# Arabidopsis thaliana At2g15220 (Plant basic secretory protein (BSP) family protein)

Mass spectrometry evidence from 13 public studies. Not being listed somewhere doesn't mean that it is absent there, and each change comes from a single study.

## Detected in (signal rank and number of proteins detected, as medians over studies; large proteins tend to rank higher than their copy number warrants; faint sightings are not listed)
* root	no. 2400 of 6600 (5 studies, 230 to 5000)
* seedling	no. 2600 of 5500 (2 studies, 2400 to 2800)
* whole plant	no. 3000 of 4600 (1 study)

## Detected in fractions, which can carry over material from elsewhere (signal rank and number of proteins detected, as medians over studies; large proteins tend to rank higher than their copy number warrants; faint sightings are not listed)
* leaf apoplast, apoplastic fluid (Arabidopsis thaliana with Albugo laibachii)	no. 80 of 2000 (1 study)
* leaf apoplast, apoplastic fluid (Arabidopsis thaliana with Albugo candida)	no. 110 of 2000 (1 study)
* leaf apoplast, apoplastic fluid	no. 240 of 1400 (2 studies)
* leaf, apoplastic fluid	no. 290 of 1300 (1 study)

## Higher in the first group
* Albugo candida Nc2 infection (10 days) vs uninfected — apoplastic fluid from leaves of Arabidopsis thaliana — 4.1x (n=3)
* snap33-1 mutant vs wild type — 12-day-old Arabidopsis thaliana seedlings — 5.1x (n=3)
* nitrogen starvation vs control with nitrogen — Arabidopsis thaliana Col-0 plants — 3.2x (n=4)
* nitrogen starvation vs control with nitrogen, in atg5 knockout — Arabidopsis thaliana plants — 12x (n=4)
* nitrogen starvation vs control with nitrogen, in atg7 knockout — Arabidopsis thaliana plants — 10x (n=4)
* nitrogen starvation vs control with nitrogen, in atg8 nine-gene mutant — Arabidopsis thaliana plants — 4.2x (n=4)

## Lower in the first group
* 10 mM KNO3 vs 1 mM KNO3, in nlp7 mutant — roots of 11-day-old Arabidopsis thaliana seedlings — 2.6x (n=4)
* 10 mM KNO3 vs 1 mM KNO3, in anac mutant — roots of 11-day-old Arabidopsis thaliana seedlings — 2.5x (n=3)